== Q3TEI4 – Uncharacterized protein C15orf39 homolog, Mus musculus ==

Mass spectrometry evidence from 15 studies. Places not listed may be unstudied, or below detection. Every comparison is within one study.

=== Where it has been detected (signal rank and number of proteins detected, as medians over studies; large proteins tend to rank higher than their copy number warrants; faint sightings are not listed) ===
cytotoxic T cells — #3800 of 6600 (1 study)
round spermatids — #4000 of 7000 (1 study)
T cells — #4200 of 7400 (1 study)
spermatogonia — #4700 of 7300 (1 study)
microglia — #5200 of 8300 (2 studies, 4400 to 5900)

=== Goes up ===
primary B cells from mouse lymph nodes, activated in culture | LPS + IL-4 stimulation vs naive | quantified only in LPS + IL-4 (n=3)
primary B cells from mouse lymph nodes | activated vs naive | 2.7x (n=3)
CD19+ B cells sorted from lymph nodes of adult C57BL/6 mice | LPS and IL-4 (24 h) vs naive | 7.5x (n=3)
EpCAM+ colonic epithelial cells sorted from distal colon of C57BL/6 mice | wild-type C. rodentium-attached cells (6 dpi) vs uninfected | 2.8x (n=3)
EpCAM+ colonic epithelial cells sorted from distal colon of C57BL/6 mice | CRM12 C. rodentium-attached cells (6 dpi) vs uninfected | 2.7x (n=3)
EpCAM+ colonic epithelial cells sorted from distal colon of C57BL/6 mice | C. rodentium-attached vs non-attached cells, CRM12 infection at 6 dpi | 1.4x (n=3)
in vitro activated cytotoxic T lymphocytes from mouse, maintained in IL-2 | Usp30 knockout vs wild type, both restimulated with anti-CD3 for 4.5 h plus cycloheximide | 9.8x (n=4)
mouse embryonic stem cells (E14TG2a) differentiated towards epiblast-like cells | 48 h of epiblast-like cell induction vs untreated | quantified only in 48 h (n=4)
mouse embryonic stem cells (E14TG2a) differentiated towards epiblast-like cells | 72 h of epiblast-like cell induction vs untreated | quantified only in 72 h (n=4)
RAW264.7-Dox-Cas9 mouse macrophage cells with Cas9 induced by doxycycline | Psmb7 knockout vs ROSA control knockout, untreated | 1.7x (n=3)
sorted male germ cells from mouse testis | round spermatids vs late diplotene spermatocytes | 2.2x (n=3)
sorted male germ cells from mouse testis | early pachytene vs zygotene spermatocytes | quantified only in Early pachytene (n=3)

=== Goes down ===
primary B cells from mouse lymph nodes, activated in culture | rapamycin vs no rapamycin, both with anti-IgM + anti-CD40 + IL-4 | quantified only in IgM+CD40+IL-4 (n=3)
in vitro activated cytotoxic T lymphocytes from mouse, maintained in IL-2 | cycloheximide vs none, during 4.5 h anti-CD3 restimulation, wild type | 9.3x (n=4)
kidney of C57BL/6J mice | 4 weeks vs 1 week of age | 2.5x (n=10)
sorted male germ cells from mouse testis | early diplotene vs late pachytene spermatocytes | 1.9x (n=3)
splenic B cells from adult C57BL/6J mice | fluvastatin pre-treatment vs none, both LPS + IL-4 in normal medium | 2.3x (n=4)

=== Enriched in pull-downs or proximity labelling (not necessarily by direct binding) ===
streptavidin pull-downs from mouse embryonic stem cells stably expressing BirA* fusion proteins | BirA*-LSD1 pull-down vs BirA*-NLS, before retinoic acid | 3.5x (n=4)
streptavidin pull-downs from mouse embryonic stem cells stably expressing BirA* fusion proteins | BirA*-LSD1 pull-down vs BirA*-NLS, retinoic acid for 24 h | 3.7x (n=4)
streptavidin pull-downs from mouse embryonic stem cells stably expressing BirA* fusion proteins | BirA*-LSD1 pull-down vs BirA*-NLS, retinoic acid for 66 h | 3.8x (n=4)

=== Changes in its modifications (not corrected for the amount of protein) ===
S465 phosphorylation (Q3TEI4): ULK1/ULK2 double knockout mouse embryonic fibroblasts | human ULK1 re-expression vs vector control, both starved in HBSS | 2.1x lower (n=5)
S579 phosphorylation (Q3TEI4): mouse Ba/F3 pro-B cells expressing JAK2 | EPO vs untreated, wild-type JAK2 | 1.6x higher (n=4)
S579 phosphorylation (Q3TEI4): liver of mice | long-acting glucagon analogue vs vehicle, chow diet | 5.4x higher (n=4)
S960 phosphorylation (Q3TEI4): mouse Ba/F3 pro-B cells expressing JAK2 | EPO vs untreated, wild-type JAK2 | 1.7x lower (n=4)
S960 phosphorylation (Q3TEI4): mouse Ba/F3 pro-B cells expressing JAK2 | ruxolitinib and EPO vs EPO alone, wild-type JAK2 | 1.5x higher (n=4)
S972 phosphorylation (Q3TEI4): mouse Ba/F3 pro-B cells expressing JAK2 | ruxolitinib and EPO vs EPO alone, wild-type JAK2 | 1.8x higher (n=4)